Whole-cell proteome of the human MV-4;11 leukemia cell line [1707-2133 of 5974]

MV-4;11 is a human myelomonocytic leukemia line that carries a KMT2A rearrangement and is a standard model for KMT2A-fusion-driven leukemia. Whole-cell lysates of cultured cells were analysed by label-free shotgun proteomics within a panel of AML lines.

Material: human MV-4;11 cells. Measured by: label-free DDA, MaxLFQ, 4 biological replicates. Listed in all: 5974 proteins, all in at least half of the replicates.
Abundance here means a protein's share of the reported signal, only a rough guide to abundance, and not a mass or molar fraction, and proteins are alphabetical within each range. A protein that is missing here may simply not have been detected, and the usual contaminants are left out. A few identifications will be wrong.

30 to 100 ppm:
Gene name	Protein name
AASDHPPT	L-aminoadipate-semialdehyde dehydrogenase-phosphopantetheinyl transferase
ABR	Active breakpoint cluster region-related protein
ACAA1	3-ketoacyl-CoA thiolase, peroxisomal
ACADSB	Short/branched chain specific acyl-CoA dehydrogenase, mitochondrial
ACTR1A	Alpha-centractin
ACY1	Aminoacylase-1
ADISSP	Adipose-secreted signaling protein
ADPGK	ADP-dependent glucokinase
AHCYL1	S-adenosylhomocysteine hydrolase-like protein 1
AIF1	Allograft inflammatory factor 1
AKAP8	A-kinase anchor protein 8
ALDH6A1	Methylmalonate-semialdehyde/malonate-semialdehyde dehydrogenase [acylating], mitochondrial
ANKHD1	Ankyrin repeat and KH domain-containing protein 1
AP3M1	AP-3 complex subunit mu-1
APBB1IP	Amyloid beta A4 precursor protein-binding family B member 1-interacting protein
APPL1	DCC-interacting protein 13-alpha
ARAP1	Arf-GAP with Rho-GAP domain, ANK repeat and PH domain-containing protein 1
ARFGAP2	ADP-ribosylation factor GTPase-activating protein 2
ARHGAP35	Rho GTPase-activating protein 35
ARHGEF18	Rho guanine nucleotide exchange factor 18
ARID2	AT-rich interactive domain-containing protein 2
ARID3A	AT-rich interactive domain-containing protein 3A
ARPC5L	Actin-related protein 2/3 complex subunit 5-like protein
ASAH1	Acid ceramidase
ASH2L	Set1/Ash2 histone methyltransferase complex subunit ASH2
ATAD1	Outer mitochondrial transmembrane helix translocase
ATG3	Ubiquitin-like-conjugating enzyme ATG3
ATM	Serine-protein kinase ATM
ATOX1	Copper transport protein ATOX1
ATP6V1G1	V-type proton ATPase subunit G 1
ATP6V1H	V-type proton ATPase subunit H
BCAS2	Pre-mRNA-splicing factor SPF27
BCKDHA	2-oxoisovalerate dehydrogenase subunit alpha, mitochondrial
BCL2L13	Bcl-2-like protein 13
BICD2	Protein bicaudal D homolog 2
BOD1L1	Biorientation of chromosomes in cell division protein 1-like 1
BPNT1	3'(2'),5'-bisphosphate nucleotidase 1
BRAT1	Integrator complex assembly factor BRAT1
BRCC3	Lys-63-specific deubiquitinase BRCC36
BROX	BRO1 domain-containing protein BROX
BTAF1	TATA-binding protein-associated factor 172
C19orf53	Leydig cell tumor 10 kDa protein homolog
C9orf78	Splicing factor C9orf78
CC2D1A	Coiled-coil and C2 domain-containing protein 1A
CCDC22	Coiled-coil domain-containing protein 22
CCDC6	Coiled-coil domain-containing protein 6
CD180	CD180 antigen
CDK12	Cyclin-dependent kinase 12
CDKN2AIP	CDKN2A-interacting protein
CHD1L	Chromodomain-helicase-DNA-binding protein 1-like
CHD2	Chromodomain-helicase-DNA-binding protein 2
CHID1	Chitinase domain-containing protein 1
CIAO1	Probable cytosolic iron-sulfur protein assembly protein CIAO1
CISD1	CDGSH iron-sulfur domain-containing protein 1
CLEC11A	C-type lectin domain family 11 member A
CLPX	ATP-dependent clpX-like chaperone, mitochondrial
CLTB	Clathrin light chain B
COPS5	COP9 signalosome complex subunit 5
COPS7B	COP9 signalosome complex subunit 7b
COPZ1	Coatomer subunit zeta-1
COX7A2	Cytochrome c oxidase subunit 7A2, mitochondrial
CSNK2A2	Casein kinase II subunit alpha'
CSTF1	Cleavage stimulation factor subunit 1
CSTF3	Cleavage stimulation factor subunit 3
CTCF	Transcriptional repressor CTCF
CTDP1	RNA polymerase II subunit A C-terminal domain phosphatase
CTNNA1	Catenin alpha-1
CTNNBL1	Beta-catenin-like protein 1
CTR9	RNA polymerase-associated protein CTR9 homolog
CTSS	Cathepsin S
CUL2	Cullin-2
CWC22	Pre-mRNA-splicing factor CWC22 homolog
CWF19L1	CWF19-like protein 1
CZIB	CXXC motif containing zinc binding protein
DAD1	Dolichyl-diphosphooligosaccharide--protein glycosyltransferase subunit DAD1
DAP	Death-associated protein 1
DAP3	Small ribosomal subunit protein mS29
DDRGK1	DDRGK domain-containing protein 1
DDX20	Probable ATP-dependent RNA helicase DDX20
DDX50	ATP-dependent RNA helicase DDX50
DDX54	ATP-dependent RNA helicase DDX54
DDX56	Probable ATP-dependent RNA helicase DDX56
DENR	Density-regulated protein
DFFA	DNA fragmentation factor subunit alpha
DHX16	Pre-mRNA-splicing factor ATP-dependent RNA helicase DHX16
DHX38	Pre-mRNA-splicing factor ATP-dependent RNA helicase PRP16
DIABLO	Diablo IAP-binding mitochondrial protein
DIAPH2	Protein diaphanous homolog 2
DICER1	Endoribonuclease Dicer
DIP2B	Disco-interacting protein 2 homolog B
DNAAF5	Dynein axonemal assembly factor 5
DNAJA3	DnaJ homolog subfamily A member 3, mitochondrial
DNAJC11	DnaJ homolog subfamily C member 11
DNPH1	5-hydroxymethyl-dUMP N-hydrolase
DOCK11	Dedicator of cytokinesis protein 11
DPF2	Zinc finger protein ubi-d4
DPM1	Dolichol-phosphate mannosyltransferase subunit 1
DPY30	Protein dpy-30 homolog
DR1	Protein Dr1
DSTN	Destrin
DUS3L	tRNA-dihydrouridine(47) synthase [NAD(P)(+)]-like
DUSP3	Dual specificity protein phosphatase 3
E9PSI1	Transmembrane 9 superfamily member
EBP	3-beta-hydroxysteroid-Delta(8),Delta(7)-isomerase
EEF1E1	Eukaryotic translation elongation factor 1 epsilon-1
EEFSEC	Selenocysteine-specific elongation factor
EIF2B2	Translation initiation factor eIF2B subunit beta
EIF2B3	Translation initiation factor eIF2B subunit gamma
EIF4A2	Eukaryotic initiation factor 4A-II
ELANE	Neutrophil elastase
EMG1	Ribosomal RNA small subunit methyltransferase NEP1
EML2	Echinoderm microtubule-associated protein-like 2
EML3	Echinoderm microtubule-associated protein-like 3
EML4	Echinoderm microtubule-associated protein-like 4
ENOPH1	Enolase-phosphatase E1
EPS15	Epidermal growth factor receptor substrate 15
ERLIN1	Erlin-1
ETV6	Transcription factor ETV6
EXOC3	Exocyst complex component 3
EXOSC4	Exosome complex component RRP41
FAF2	FAS-associated factor 2
FAM114A2	Protein FAM114A2
FAM162A	Protein FAM162A
FANCI	Fanconi anemia group I protein
FGD3	FYVE, RhoGEF and PH domain-containing protein 3
FHOD1	FH1/FH2 domain-containing protein 1
FIP1L1	Pre-mRNA 3'-end-processing factor FIP1
FKBP2	Peptidyl-prolyl cis-trans isomerase FKBP2
FNTA	Protein farnesyltransferase/geranylgeranyltransferase type-1 subunit alpha
FRG1	Protein FRG1
FRYL	Protein furry homolog-like
FTL	Ferritin light chain
GAA	Lysosomal alpha-glucosidase
GBF1	Golgi-specific brefeldin A-resistance guanine nucleotide exchange factor 1
GCDH	Glutaryl-CoA dehydrogenase, mitochondrial
GEMIN4	Gem-associated protein 4
GFUS	GDP-L-fucose synthase
GINS3	DNA replication complex GINS protein PSF3
GIT1	ARF GTPase-activating protein GIT1
GK/GK3	Glycerol kinase
GLA	Alpha-galactosidase A
GLB1	Beta-galactosidase
GLRX5	Glutaredoxin-related protein 5, mitochondrial
GLS	Glutaminase kidney isoform, mitochondrial
GM2A	Ganglioside GM2 activator
GNAS	Guanine nucleotide-binding protein G(s) subunit alpha isoforms short
GNB2	Guanine nucleotide-binding protein G(I)/G(S)/G(T) subunit beta-2
GNS	N-acetylglucosamine-6-sulfatase
GOLGA2	Golgin subfamily A member 2
GOLGA3	Golgin subfamily A member 3
GOLGA8R	Golgin subfamily A member 8R
GOLPH3	Golgi phosphoprotein 3
GPD2	Glycerol-3-phosphate dehydrogenase, mitochondrial
GPSM1	G-protein-signaling modulator 1
GRIPAP1	GRIP1-associated protein 1
GRSF1	G-rich sequence factor 1
GSDMD	Gasdermin-D
HBS1L	HBS1-like protein
HCCS	Holocytochrome c-type synthase
HDHD2	Haloacid dehalogenase-like hydrolase domain-containing protein 2
HEBP2	Heme-binding protein 2
HGS	Hepatocyte growth factor-regulated tyrosine kinase substrate
HIBCH	3-hydroxyisobutyryl-CoA hydrolase, mitochondrial
HINT2	Adenosine 5'-monophosphoramidase HINT2
HMBS	Porphobilinogen deaminase
HMOX2	Heme oxygenase 2
HSDL2	Hydroxysteroid dehydrogenase-like protein 2
HSPA14	Heat shock 70 kDa protein 14
HSPBP1	Hsp70-binding protein 1
IGF2BP3	Insulin-like growth factor 2 mRNA-binding protein 3
IKBKB	Inhibitor of nuclear factor kappa-B kinase subunit beta
INF2	Inverted formin-2
INTS3	Integrator complex subunit 3
IPO11	Importin-11
IREB2	Iron-responsive element-binding protein 2
ITGA4	Integrin alpha-4
KIF11	Kinesin-like protein KIF11
KIF2A	Kinesin-like protein KIF2A
LAMTOR5	Ragulator complex protein LAMTOR5
LARP7	La-related protein 7
LCP2	Lymphocyte cytosolic protein 2
LIG3	DNA ligase 3
LIMA1	LIM domain and actin-binding protein 1
LIMD2	LIM domain-containing protein 2
LIMS1	LIM and senescent cell antigen-like-containing domain protein 1
LPCAT2	Lysophosphatidylcholine acyltransferase 2
LRCH4	Leucine-rich repeat and calponin homology domain-containing protein 4
LRPAP1	Alpha-2-macroglobulin receptor-associated protein
LSM4	U6 snRNA-associated Sm-like protein LSm4
LSM6	U6 snRNA-associated Sm-like protein LSm6
LSM8	U6 snRNA-associated Sm-like protein LSm8
LTN1	E3 ubiquitin-protein ligase listerin
LY75	Lymphocyte antigen 75
LYN	Tyrosine-protein kinase Lyn
MAP2K1	Dual specificity mitogen-activated protein kinase kinase 1
MAPK14	Mitogen-activated protein kinase 14
MBD3	Methyl-CpG-binding domain protein 3
MBOAT7	Membrane-bound acylglycerophosphatidylinositol O-acyltransferase MBOAT7
MCCC1	Methylcrotonoyl-CoA carboxylase subunit alpha, mitochondrial
MEF2D	Myocyte-specific enhancer factor 2D
MEPCE	7SK snRNA methylphosphate capping enzyme
MFAP1	Microfibrillar-associated protein 1
MGST3	Glutathione S-transferase 3, mitochondrial
MIA3	Transport and Golgi organization protein 1 homolog
MORC3	MORC family CW-type zinc finger protein 3
MPG	DNA-3-methyladenine glycosylase
MPHOSPH10	U3 small nucleolar ribonucleoprotein protein MPP10
MPI	Mannose-6-phosphate isomerase
MRPL1	Large ribosomal subunit protein uL1m
MRPL38	Large ribosomal subunit protein mL38
MRPL39	Large ribosomal subunit protein mL39
MRPS18A	Large ribosomal subunit protein mL66
MRPS27	Small ribosomal subunit protein mS27
MRPS5	Small ribosomal subunit protein uS5m
MRPS9	Small ribosomal subunit protein uS9m
MTA1	Metastasis-associated protein MTA1
MTOR	Serine/threonine-protein kinase mTOR
MTX1	Metaxin-1
MTX2	Metaxin-2
MYG1	MYG1 exonuclease
NADK2	NAD kinase 2, mitochondrial
NAGA	Alpha-N-acetylgalactosaminidase
NAXE	NAD(P)H-hydrate epimerase
NBN	Nibrin
NCOR1	Nuclear receptor corepressor 1
NCSTN	Nicastrin
NDE1	Nuclear distribution protein nudE homolog 1
NDUFA6	NADH dehydrogenase [ubiquinone] 1 alpha subcomplex subunit 6
NDUFA7	NADH dehydrogenase [ubiquinone] 1 alpha subcomplex subunit 7
NDUFAB1	Acyl carrier protein, mitochondrial
NDUFB11	NADH dehydrogenase [ubiquinone] 1 beta subcomplex subunit 11, mitochondrial
NDUFB9	NADH dehydrogenase [ubiquinone] 1 beta subcomplex subunit 9
NDUFC2/NDUFC2-KCTD14	NADH dehydrogenase [ubiquinone] 1 subunit C2
NELFA	Negative elongation factor A
NEMF	Ribosome quality control complex subunit NEMF
NFKB1	Nuclear factor NF-kappa-B p105 subunit
NHP2	H/ACA ribonucleoprotein complex subunit 2
NIBAN2	Protein Niban 2
NIPBL	Nipped-B-like protein
NLN	Neurolysin, mitochondrial
NOB1	RNA-binding protein NOB1
NOP16	Nucleolar protein 16
NOSIP	Nitric oxide synthase-interacting protein
NPLOC4	Nuclear protein localization protein 4 homolog
NTPCR	Cancer-related nucleoside-triphosphatase
NUBP2	Cytosolic Fe-S cluster assembly factor NUBP2
NUFIP2	FMR1-interacting protein NUFIP2
NUP188	Nucleoporin NUP188
NUP43	Nucleoporin Nup43
NUP88	Nuclear pore complex protein Nup88
NXF1	Nuclear RNA export factor 1
OSBPL8	Oxysterol-binding protein-related protein 8
OSGEP	tRNA N6-adenosine threonylcarbamoyltransferase
PAF1	RNA polymerase II-associated factor 1 homolog
PAPSS1	Bifunctional 3'-phosphoadenosine 5'-phosphosulfate synthase 1
PARN	Poly(A)-specific ribonuclease PARN
PBDC1	Protein PBDC1
PCYT2	Ethanolamine-phosphate cytidylyltransferase
PDCD10	Programmed cell death protein 10
PDE12	2',5'-phosphodiesterase 12
PDHX	Pyruvate dehydrogenase protein X component, mitochondrial
PDLIM7	PDZ and LIM domain protein 7
PDXDC1	Pyridoxal-dependent decarboxylase domain-containing protein 1
PELP1	Proline-, glutamic acid- and leucine-rich protein 1
PGP	Glycerol-3-phosphate phosphatase
PICALM	Phosphatidylinositol-binding clathrin assembly protein
PIK3CD	Phosphatidylinositol 4,5-bisphosphate 3-kinase catalytic subunit delta isoform
PIK3R1	Phosphatidylinositol 3-kinase regulatory subunit alpha
PIP4K2A	Phosphatidylinositol 5-phosphate 4-kinase type-2 alpha
PLA2G4A	Cytosolic phospholipase A2
PLOD3	Multifunctional procollagen lysine hydroxylase and glycosyltransferase LH3
PML	Protein PML
PMVK	Phosphomevalonate kinase
PNPO	Pyridoxine-5'-phosphate oxidase
POLD2	DNA polymerase delta subunit 2
POLDIP2	Polymerase delta-interacting protein 2
POLR1A	DNA-directed RNA polymerase I subunit RPA1
POLR1G	DNA-directed RNA polymerase I subunit RPA34
POLR2C	DNA-directed RNA polymerase II subunit RPB3
POLR2E	DNA-directed RNA polymerases I, II, and III subunit RPABC1
POLR2H	DNA-directed RNA polymerases I, II, and III subunit RPABC3
PPIE	Peptidyl-prolyl cis-trans isomerase E
PPIG	Peptidyl-prolyl cis-trans isomerase G
PPIH	Peptidyl-prolyl cis-trans isomerase H
PPIP5K2	Inositol hexakisphosphate and diphosphoinositol-pentakisphosphate kinase 2
PPM1A	Protein phosphatase 1A
PPP1CB	Serine/threonine-protein phosphatase PP1-beta catalytic subunit
PPP1R10	Serine/threonine-protein phosphatase 1 regulatory subunit 10
PPP1R18	Phostensin
PPP1R8	Nuclear inhibitor of protein phosphatase 1
PPP1R9B	Neurabin-2
PPP4R3A	Serine/threonine-protein phosphatase 4 regulatory subunit 3A
PREX1	Phosphatidylinositol 3,4,5-trisphosphate-dependent Rac exchanger 1 protein
PRKACB	cAMP-dependent protein kinase catalytic subunit beta
PRPS2	Ribose-phosphate pyrophosphokinase 2
PRRC2A	Protein PRRC2A
PTER	N-acetyltaurine hydrolase
PTGES2	Prostaglandin E synthase 2
PTPA	Serine/threonine-protein phosphatase 2A activator
PTPN1	Tyrosine-protein phosphatase non-receptor type 1
PTPN7	Tyrosine-protein phosphatase non-receptor type 7
PUS7	Pseudouridylate synthase 7 homolog
PWP1	Periodic tryptophan protein 1 homolog
PYCR1	Pyrroline-5-carboxylate reductase 1, mitochondrial
PYCR2	Pyrroline-5-carboxylate reductase 2
PYCR3	Pyrroline-5-carboxylate reductase 3
PYM1	Partner of Y14 and mago
RAB11FIP1	Rab11 family-interacting protein 1
RAB18	Ras-related protein Rab-18
RAB21	Ras-related protein Rab-21
RAB35	Ras-related protein Rab-35
RAB3D	Ras-related protein Rab-3D
RAB3GAP1	Rab3 GTPase-activating protein catalytic subunit
RAB3GAP2	Rab3 GTPase-activating protein non-catalytic subunit
RAD23A	UV excision repair protein RAD23 homolog A
RANBP3	Ran-binding protein 3
RASAL3	RAS protein activator like-3
RASGRP2	RAS guanyl-releasing protein 2
RBBP6	E3 ubiquitin-protein ligase RBBP6
RBM22	Pre-mRNA-splicing factor RBM22
RBM27	RNA-binding protein 27
RCN1	Reticulocalbin-1
RCOR1	REST corepressor 1
RDX	Radixin
RELA	RELA protein
REPS1	RalBP1-associated Eps domain-containing protein 1
RFC1	Replication factor C subunit 1
RHOT2	Mitochondrial Rho GTPase 2
RNF213	E3 ubiquitin-protein ligase RNF213
RNPS1	RNA-binding protein with serine-rich domain 1
RPAP3	RNA polymerase II-associated protein 3
RPF2	Ribosome production factor 2 homolog
RPL7L1	Ribosomal protein uL30-like
RPRD1B	Regulation of nuclear pre-mRNA domain-containing protein 1B
RREB1	Ras-responsive element-binding protein 1
RRP9	U3 small nucleolar RNA-interacting protein 2
RSU1	Ras suppressor protein 1
RTF1	RNA polymerase-associated protein RTF1 homolog
SCAF11	Protein SCAF11
SCAF8	SR-related and CTD-associated factor 8
SCAMP2	Secretory carrier-associated membrane protein 2
SCFD1	Sec1 family domain-containing protein 1
SCO1	Protein SCO1 homolog, mitochondrial
SCPEP1	Retinoid-inducible serine carboxypeptidase
SCYL1	N-terminal kinase-like protein
SEC24D	Protein transport protein Sec24D
SEC61B	Protein transport protein Sec61 subunit beta
SEL1L	Protein sel-1 homolog 1
SEPHS1	Selenide, water dikinase 1
SH3GL1	Endophilin-A2
SIPA1	Signal-induced proliferation-associated protein 1
SKIC3	Superkiller complex protein 3
SLC25A13	Electrogenic aspartate/glutamate antiporter SLC25A13, mitochondrial
SLC7A5	Large neutral amino acids transporter small subunit 1
SMAP2	Stromal membrane-associated protein 2
SMARCB1	SWI/SNF-related matrix-associated actin-dependent regulator of chromatin subfamily B member 1
SMNDC1	Survival of motor neuron-related-splicing factor 30
SNAP23	Synaptosomal-associated protein 23
SNRPC	U1 small nuclear ribonucleoprotein C
SNRPF	Small nuclear ribonucleoprotein F
SNTB1	Beta-1-syntrophin
SNX27	Sorting nexin-27
SPCS2	Signal peptidase complex subunit 2
SPCS3	Signal peptidase complex subunit 3
SPECC1	Cytospin-B
SRI	Sorcin
SRPK1	SRSF protein kinase 1
STAT2	Signal transducer and activator of transcription 2
STIM1	Stromal interaction molecule 1
STOM	Stomatin
STRN	Striatin
STX7	Syntaxin-7
STXBP3	Syntaxin-binding protein 3
SUGP2	SURP and G-patch domain-containing protein 2
SYNE3	Nesprin-3
SYNGR1	Synaptogyrin-1
TASOR	Protein TASOR
TBCD	Tubulin-specific chaperone D
TBCE	Tubulin-specific chaperone E
TIA1	Cytotoxic granule associated RNA binding protein TIA1
TIMM9	Mitochondrial import inner membrane translocase subunit Tim9
TMED5	Transmembrane emp24 domain-containing protein 5
TNPO2	Transportin-2
TOMM22	Mitochondrial import receptor subunit TOM22 homolog
TOMM5	Mitochondrial import receptor subunit TOM5 homolog
TRAF3IP3	TRAF3-interacting JNK-activating modulator
TRMT1	tRNA (guanine(26)-N(2))-dimethyltransferase
TRMT112	Multifunctional methyltransferase subunit TRM112-like protein
TRMT6	tRNA (adenine(58)-N(1))-methyltransferase non-catalytic subunit TRM6
TRRAP	Transformation/transcription domain-associated protein
TSR1	Pre-rRNA-processing protein TSR1 homolog
TUBA4A	Tubulin alpha-4A chain
TUBGCP2	Gamma-tubulin complex component 2
TUBGCP3	Gamma-tubulin complex component 3
TXN2	Thioredoxin, mitochondrial
TYMS	Thymidylate synthase
UBA5	Ubiquitin-like modifier-activating enzyme 5
UBE3A	Ubiquitin-protein ligase E3A
UBQLN1	Ubiquilin-1
UBQLN4	Ubiquilin-4
UBR7	Putative E3 ubiquitin-protein ligase UBR7
UQCR10	Cytochrome b-c1 complex subunit 9
URB1	Nucleolar pre-ribosomal-associated protein 1
USP48	Ubiquitin carboxyl-terminal hydrolase 48
UTP18	U3 small nucleolar RNA-associated protein 18 homolog
UTP6	U3 small nucleolar RNA-associated protein 6 homolog
VPS52	Vacuolar protein sorting-associated protein 52 homolog
VTA1	Vacuolar protein sorting-associated protein VTA1 homolog
WAS	Actin nucleation-promoting factor WAS
WASHC2A	WASH complex subunit 2A
WASHC4	WASH complex subunit 4
WASHC5	WASH complex subunit 5
WDFY1	WD repeat and FYVE domain-containing protein 1
WDFY4	WD repeat- and FYVE domain-containing protein 4
WDHD1	WD repeat and HMG-box DNA-binding protein 1
WDR18	WD repeat-containing protein 18
WDR3	WD repeat-containing protein 3
WDR5	WD repeat-containing protein 5
WDR77	Methylosome protein WDR77
WNK1	Serine/threonine-protein kinase WNK1
XPO4	Exportin-4
XRCC1	DNA repair protein XRCC1
YTHDF2	YTH domain-containing family protein 2
ZC3H11A	Zinc finger CCCH domain-containing protein 11A
ZC3H4	Zinc finger CCCH domain-containing protein 4
ZMYM3	Zinc finger MYM-type protein 3
ZW10	Centromere/kinetochore protein zw10 homolog